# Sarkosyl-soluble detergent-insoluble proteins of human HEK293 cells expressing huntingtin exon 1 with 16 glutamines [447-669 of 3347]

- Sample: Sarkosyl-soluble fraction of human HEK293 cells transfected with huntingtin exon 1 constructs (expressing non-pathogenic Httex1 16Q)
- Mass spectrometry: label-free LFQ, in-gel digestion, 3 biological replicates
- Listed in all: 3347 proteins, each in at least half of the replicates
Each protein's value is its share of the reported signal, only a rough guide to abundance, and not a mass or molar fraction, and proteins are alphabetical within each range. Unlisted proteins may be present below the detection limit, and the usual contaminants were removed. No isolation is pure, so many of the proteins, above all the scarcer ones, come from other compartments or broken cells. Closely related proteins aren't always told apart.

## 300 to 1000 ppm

| gene name | name | usual location |
| --- | --- | --- |
| ACTL6A | Actin-like protein 6A | nucleus |
| BMS1 | Ribosome biogenesis protein BMS1 homolog | nucleus and nucleolus |
| NCOA5 | Nuclear receptor coactivator 5 | nucleus |
| RAD50 | DNA repair protein RAD50 | nucleus and chromosome |
| UTP18 | U3 small nucleolar RNA-associated protein 18 homolog | nucleus and nucleolus |

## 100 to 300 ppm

| gene | description | usual location |
| --- | --- | --- |
| AATF | Protein AATF | nucleus and nucleolus |
| ABCF1 | ATP-binding cassette sub-family F member 1 | cytoplasm and nucleus |
| ABCF2 | ATP-binding cassette sub-family F member 2 |  |
| ANAPC7 | Anaphase-promoting complex subunit 7 | cytoplasm and cytoskeleton |
| ARGLU1 | Arginine and glutamate-rich protein 1 | nucleus and chromosome |
| ATAD3A | ATPase family AAA domain-containing protein 3A | mitochondrion |
| ATAD3B | ATPase family AAA domain-containing protein 3B | mitochondrion |
| AURKB | Aurora kinase B | nucleus and chromosome |
| BUB3 | Mitotic checkpoint protein BUB3 | nucleus and chromosome |
| BUD31 | Protein BUD31 homolog | nucleus |
| BYSL | Bystin | cytoplasm and nucleus |
| CALM3/CALM2/CALM1 | Calmodulin-3 | cytoplasm and cytoskeleton |
| CCAR2 | Cell cycle and apoptosis regulator protein 2 | nucleus and cytoplasm |
| CCDC124 | Coiled-coil domain-containing protein 124 | cytoplasm and cytoskeleton |
| CD59 | CD59 glycoprotein | cell membrane and secreted |
| CDC73 | Parafibromin | nucleus |
| CENPF | Centromere protein F | cytoplasm and perinuclear region |
| CFAP20 | Cilia- and flagella-associated protein 20 | nucleus and cytoplasm |
| CGGBP1 | CGG triplet repeat-binding protein 1 | nucleus |
| CHERP | Calcium homeostasis endoplasmic reticulum protein |  |
| CHLSN | Protein cholesin | secreted |
| CKAP4 | Cytoskeleton-associated protein 4 | endoplasmic reticulum and cell membrane |
| CKAP5 | Cytoskeleton-associated protein 5 | cytoplasm and cytoskeleton |
| CMSS1 | Protein CMSS1 |  |
| CNBP | CCHC-type zinc finger nucleic acid binding protein | nucleus and cytoplasm |
| CNOT1 | CCR4-NOT transcription complex subunit 1 | cytoplasm and p-body |
| CPSF3 | Cleavage and polyadenylation specificity factor subunit 3 | nucleus |
| CSDE1 | Cold shock domain-containing protein E1 | cytoplasm and stress granule |
| CSNK2A1/CSNK2A3 | Casein kinase II subunit alpha | nucleus |
| CSNK2B | Casein kinase II subunit beta | nucleus |
| CSTF1 | Cleavage stimulation factor subunit 1 | nucleus |
| CSTF3 | Cleavage stimulation factor subunit 3 | nucleus |
| DARS1 | Aspartate--tRNA ligase, cytoplasmic | cytoplasm and cytosol |
| DCAF13 | DDB1- and CUL4-associated factor 13 | nucleus and nucleolus |
| DDB1 | DNA damage-binding protein 1 | cytoplasm and nucleus |
| DDX10 | Probable ATP-dependent RNA helicase DDX10 | cytoplasm and nucleus |
| DDX23 | Probable ATP-dependent RNA helicase DDX23 | nucleus and chromosome |
| DDX24 | ATP-dependent RNA helicase DDX24 | cytoplasm and nucleus |
| DDX42 | ATP-dependent RNA helicase DDX42 | cytoplasm and nucleus |
| DDX52 | Probable ATP-dependent RNA helicase DDX52 | nucleus and nucleolus |
| DDX54 | ATP-dependent RNA helicase DDX54 | nucleus and nucleolus |
| DDX6 | Probable ATP-dependent RNA helicase DDX6 | cytoplasm and p-body |
| DNAJA1 | DnaJ homolog subfamily A member 1 | membrane and cytoplasm |
| DNAJA2 | DnaJ homolog subfamily A member 2 | membrane |
| DNAJC8 | DnaJ homolog subfamily C member 8 | nucleus |
| DNMT1 | DNA (cytosine-5)-methyltransferase 1 | nucleus |
| DNTTIP2 | Deoxynucleotidyltransferase terminal-interacting protein 2 | nucleus and nucleolus |
| DRG1 | Developmentally-regulated GTP-binding protein 1 | nucleus and cytoplasm |
| EEF1D | Elongation factor 1-delta | nucleus |
| EEF1E1 | Eukaryotic translation elongation factor 1 epsilon-1 | cytoplasm and cytosol |
| EIF3B | Eukaryotic translation initiation factor 3 subunit B | cytoplasm and stress granule |
| EIF3C/EIF3CL | Eukaryotic translation initiation factor 3 subunit C | cytoplasm |
| EIF3E | Eukaryotic translation initiation factor 3 subunit E | cytoplasm and nucleus |
| EIF3F | Eukaryotic translation initiation factor 3 subunit F | cytoplasm |
| EIF3I | Eukaryotic translation initiation factor 3 subunit I | cytoplasm |
| EIF3K | Eukaryotic translation initiation factor 3 subunit K | nucleus and cytoplasm |
| EIF3L | Eukaryotic translation initiation factor 3 subunit L | cytoplasm |
| EIF3M | Eukaryotic translation initiation factor 3 subunit M | cytoplasm |
| ELOC | Elongin-C | nucleus |
| EMD | Emerin | nucleus |
| ENO1 | Alpha-enolase | cytoplasm and cell membrane |
| EPB41L2 | Band 4.1-like protein 2 | cytoplasm and cytoskeleton |
| EPPK1 | Epiplakin | cytoplasm and cytoskeleton |
| EPRS1 | Bifunctional glutamate/proline--tRNA ligase | cytoplasm and cytosol |
| EXOSC10 | Exosome complex component 10 | cytoplasm and nucleus |
| EXOSC4 | Exosome complex component RRP41 | cytoplasm and nucleus |
| EXOSC5 | Exosome complex component RRP46 | nucleus and nucleolus |
| EXOSC6 | Exosome complex component MTR3 | cytoplasm and nucleus |
| EXOSC7 | Exosome complex component RRP42 | nucleus and nucleolus |
| FARSA | Phenylalanine--tRNA ligase alpha subunit | cytoplasm |
| FARSB | Phenylalanine--tRNA ligase beta subunit | cytoplasm |
| FLNB | Filamin-B | cytoplasm and cell cortex |
| FXR2 | RNA-binding protein FXR2 | cytoplasm and cytoplasmic ribonucleoprotein granule |
| GAPDH | Glyceraldehyde-3-phosphate dehydrogenase | cytoplasm and cytosol |
| GNAI3 | Guanine nucleotide-binding protein G(i) subunit alpha-3 | cytoplasm and cell membrane |
| GNL2 | Nucleolar GTP-binding protein 2 | nucleus and nucleolus |
| GTF2I | General transcription factor II-I | cytoplasm and nucleus |
| H3-3A/H3-5 | Histone H3.3 | nucleus and chromosome |
| HACD3 | Very-long-chain (3R)-3-hydroxyacyl-CoA dehydratase 3 | endoplasmic reticulum |
| HCFC1 | Host cell factor 1 | cytoplasm and nucleus |
| IK | Protein Red | nucleus and nucleoplasm |
| IMP4 | U3 small nucleolar ribonucleoprotein protein IMP4 | nucleus and nucleolus |
| KPNA3 | Importin subunit alpha-4 | cytoplasm and nucleus |
| KRI1 | Protein KRI1 homolog |  |
| LARP1 | La-related protein 1 | cytoplasm and cytoplasmic granule |
| LAS1L | Ribosomal biogenesis protein LAS1L | nucleus and nucleolus |
| LIG3 | DNA ligase 3 | mitochondrion and nucleus |
| LIN7C | Protein lin-7 homolog C | cell membrane and basolateral cell membrane |
| LSM5 | U6 snRNA-associated Sm-like protein LSm5 | nucleus |
| MCM2 | DNA replication licensing factor MCM2 | nucleus and chromosome |
| MCM5 | DNA replication licensing factor MCM5 | nucleus and chromosome |
| METAP1 | Methionine aminopeptidase 1 | cytoplasm |
| MISP3 | MISP family member 3 |  |
| MMTAG2 | Multiple myeloma tumor-associated protein 2 |  |
| MPHOSPH6 | M-phase phosphoprotein 6 | nucleus and nucleolus |
| MRE11 | Double-strand break repair protein MRE11 | nucleus and chromosome |
| NAA15 | N-alpha-acetyltransferase 15, NatA auxiliary subunit | cytoplasm and nucleus |
| NCBP1 | Nuclear cap-binding protein subunit 1 | nucleus and cytoplasm |
| NKRF | NF-kappa-B-repressing factor | nucleus and nucleolus |
| NME2 | Nucleoside diphosphate kinase B | cytoplasm and cell projection |
| NMT1 | Glycylpeptide N-tetradecanoyltransferase 1 | cytoplasm and cytosol |
| NOC4L | Nucleolar complex protein 4 homolog | nucleus and nucleolus |
| NOL10 | Nucleolar protein 10 | nucleus and nucleolus |
| NOL6 | Nucleolar protein 6 | nucleus and nucleolus |
| NOL7 | U3 small nucleolar RNA-associated protein NOL7 | nucleus and nucleolus |
| NOP10 | H/ACA ribonucleoprotein complex subunit 3 | nucleus and nucleolus |
| NOP14 | Nucleolar protein 14 | nucleus and nucleolus |
| NOVA2 | RNA-binding protein Nova-2 | nucleus |
| NUP107 | Nuclear pore complex protein Nup107 | nucleus and nuclear pore complex |
| NUP153 | Nuclear pore complex protein Nup153 | nucleus and nuclear pore complex |
| NUP155 | Nuclear pore complex protein Nup155 | nucleus and nuclear pore complex |
| NUP210 | Nuclear pore membrane glycoprotein 210 | nucleus and nuclear pore complex |
| NUP35 | Nucleoporin NUP35 | nucleus and nuclear pore complex |
| NUP50 | Nuclear pore complex protein Nup50 | nucleus and nuclear pore complex |
| NUP54 | Nucleoporin p54 | nucleus and nuclear pore complex |
| NUP62 | Nuclear pore glycoprotein p62 | nucleus and nuclear pore complex |
| NUP88 | Nuclear pore complex protein Nup88 | nucleus and nuclear pore complex |
| NVL | Nuclear valosin-containing protein-like | nucleus and nucleoplasm |
| NXF1 | Nuclear RNA export factor 1 | nucleus and nucleoplasm |
| PABPC4 | Polyadenylate-binding protein 4 | cytoplasm |
| PBRM1 | Protein polybromo-1 | nucleus |
| PFN1 | Profilin-1 | cytoplasm and cytoskeleton |
| PHF6 | PHD finger protein 6 | nucleus and nucleolus |
| PHIP | PH-interacting protein | nucleus |
| PNO1 | RNA-binding protein PNO1 | nucleus and nucleolus |
| POLR1E | DNA-directed RNA polymerase I subunit RPA49 | nucleus and nucleolus |
| POLR2B | DNA-directed RNA polymerase II subunit RPB2 | nucleus |
| POLR2E | DNA-directed RNA polymerases I, II, and III subunit RPABC1 | nucleus and nucleolus |
| POLR2J/POLR2J3/POLR2J2 | DNA-directed RNA polymerase II subunit RPB11-a | nucleus |
| POLR2L | DNA-directed RNA polymerases I, II, and III subunit RPABC5 | nucleus and nucleolus |
| PPAN | Suppressor of SWI4 1 homolog | nucleus and nucleolus |
| PPP1CC | Serine/threonine-protein phosphatase PP1-gamma catalytic subunit | cytoplasm and nucleus |
| PPP1R8 | Nuclear inhibitor of protein phosphatase 1 | nucleus and cytoplasm |
| PPP2R1A | Serine/threonine-protein phosphatase 2A 65 kDa regulatory subunit A alpha isoform | cytoplasm and nucleus |
| PRP4K | Serine/threonine-protein kinase PRP4 homolog | nucleus and chromosome |
| PRPF3 | U4/U6 small nuclear ribonucleoprotein Prp3 | nucleus |
| PRPF4 | U4/U6 small nuclear ribonucleoprotein Prp4 | nucleus |
| PRRC2C | Protein PRRC2C | cytoplasm and stress granule |
| PSPC1 | Paraspeckle component 1 | nucleus and nucleolus |
| PTBP2 | Polypyrimidine tract-binding protein 2 | nucleus |
| PUM3 | Pumilio homolog 3 | nucleus and nucleolus |
| RAD21 | Double-strand-break repair protein rad21 homolog | nucleus and chromosome |
| RAE1 | mRNA export factor RAE1 | cytoplasm and nucleus |
| RBBP7 | Histone-binding protein RBBP7 | nucleus |
| RBM10 | RNA-binding protein 10 | nucleus |
| RBM12B | RNA-binding protein 12B |  |
| RBM15 | RNA-binding protein 15 | nucleus and nucleoplasm |
| RBM17 | Splicing factor 45 | nucleus |
| RBM4B | RNA-binding protein 4B | nucleus and nucleolus |
| RCC2 | Protein RCC2 | nucleus and nucleolus |
| RCL1 | RNA 3'-terminal phosphate cyclase-like protein | nucleus and nucleolus |
| RFC2 | Replication factor C subunit 2 | nucleus |
| RFC3 | Replication factor C subunit 3 | nucleus |
| RFC5 | Replication factor C subunit 5 | nucleus |
| RNF2 | E3 ubiquitin-protein ligase RING2 | nucleus and cytoplasm |
| RPA1 | Replication protein A 70 kDa DNA-binding subunit | nucleus and pml body |
| RPP30 | Ribonuclease P protein subunit p30 | nucleus and nucleolus |
| RPRD1B | Regulation of nuclear pre-mRNA domain-containing protein 1B | nucleus |
| RRP15 | RRP15-like protein |  |
| RRP7A | Ribosomal RNA-processing protein 7 homolog A | nucleus and nucleolus |
| RRP8 | Ribosomal RNA-processing protein 8 | nucleus and nucleolus |
| SAFB2 | Scaffold attachment factor B2 | cytoplasm and nucleus |
| SART1 | U4/U6.U5 tri-snRNP-associated protein 1 | nucleus |
| SF3B4 | Splicing factor 3B subunit 4 | nucleus |
| SFN | 14-3-3 protein sigma | cytoplasm and nucleus |
| SHROOM3 | Protein Shroom3 | cell junction and adherens junction |
| SKP1 | S-phase kinase-associated protein 1 |  |
| SLTM | SAFB-like transcription modulator | nucleus |
| SMARCA4 | SWI/SNF-related matrix-associated actin-dependent regulator of chromatin subfamily A member 4 | nucleus |
| SMARCB1 | SWI/SNF-related matrix-associated actin-dependent regulator of chromatin subfamily B member 1 | nucleus |
| SNW1 | SNW domain-containing protein 1 | nucleus |
| SRCAP | Helicase SRCAP | nucleus |
| SRPK1 | SRSF protein kinase 1 | cytoplasm and nucleus |
| SRRM1 | Serine/arginine repetitive matrix protein 1 | nucleus |
| SRSF5 | Serine/arginine-rich splicing factor 5 | nucleus |
| SSB | Lupus La protein | nucleus |
| SSRP1 | FACT complex subunit SSRP1 | nucleus and nucleolus |
| STAG2 | Cohesin subunit SA-2 | nucleus and chromosome |
| SUB1 | Activated RNA polymerase II transcriptional coactivator p15 | nucleus |
| SUGP2 | SURP and G-patch domain-containing protein 2 | nucleus |
| SUMO1 | Small ubiquitin-related modifier 1 | nucleus and cytoplasm |
| SUPT6H | Transcription elongation factor SPT6 | nucleus |
| SYMPK | Symplekin | cytoplasm and cytoskeleton |
| TEX10 | Testis-expressed protein 10 | nucleus and nucleoplasm |
| THOC1 | THO complex subunit 1 | nucleus and nucleoplasm |
| THOC6 | THO complex subunit 6 | nucleus |
| THOC7 | THO complex subunit 7 | cytoplasm and nucleus |
| TIAL1 | Nucleolysin TIAR | nucleus and cytoplasm |
| TIMM13 | Mitochondrial import inner membrane translocase subunit Tim13 | mitochondrion |
| TIMM8B | Mitochondrial import inner membrane translocase subunit Tim8 B | mitochondrion |
| TJP1 | Tight junction protein 1 | cell membrane and cell junction |
| TMEM43 | Transmembrane protein 43 | endoplasmic reticulum and nucleus |
| TPI1 | Triosephosphate isomerase | cytoplasm |
| TPX2 | Targeting protein for Xklp2 | nucleus and cytoplasm |
| TRIM28 | Transcription intermediary factor 1-beta | nucleus |
| TUBA4A | Tubulin alpha-4A chain | cytoplasm and cytoskeleton |
| TUBB4B | Tubulin beta-4B chain | cytoplasm and cytoskeleton |
| TXN | Thioredoxin | nucleus and cytoplasm |
| UBE2I | SUMO-conjugating enzyme UBC9 | nucleus and cytoplasm |
| UBL5 | Ubiquitin-like protein 5 | cytoplasm and nucleus |
| UHRF1 | E3 ubiquitin-protein ligase UHRF1 | nucleus |
| UPF1 | Regulator of nonsense transcripts 1 | cytoplasm and p-body |
| URB2 | Unhealthy ribosome biogenesis protein 2 homolog | nucleus and nucleolus |
| USP10 | Ubiquitin carboxyl-terminal hydrolase 10 | cytoplasm and nucleus |
| USP39 | Ubiquitin carboxyl-terminal hydrolase 39 | nucleus |
| UTP11 | Probable U3 small nucleolar RNA-associated protein 11 | nucleus and nucleolus |
| UTP4 | U3 small nucleolar RNA-associated protein 4 homolog | nucleus and nucleolus |
| UTP6 | U3 small nucleolar RNA-associated protein 6 homolog | nucleus and nucleolus |
| WDR18 | WD repeat-containing protein 18 | nucleus and nucleolus |
| WDR46 | WD repeat-containing protein 46 | nucleus and nucleolus |
| WDR5 | WD repeat-containing protein 5 | nucleus |
| WDR82 | WD repeat-containing protein 82 | nucleus and chromosome |
| XRN2 | 5'-3' exoribonuclease 2 | nucleus and nucleolus |
| YWHAB | 14-3-3 protein beta/alpha | cytoplasm and melanosome |
| ZC3H11A | Zinc finger CCCH domain-containing protein 11A | nucleus |
| ZC3H14 | Zinc finger CCCH domain-containing protein 14 | nucleus and cytoplasm |
| ZC3H18 | Zinc finger CCCH domain-containing protein 18 | nucleus |
| ZNF106 | Zinc finger protein 106 | nucleus and nucleolus |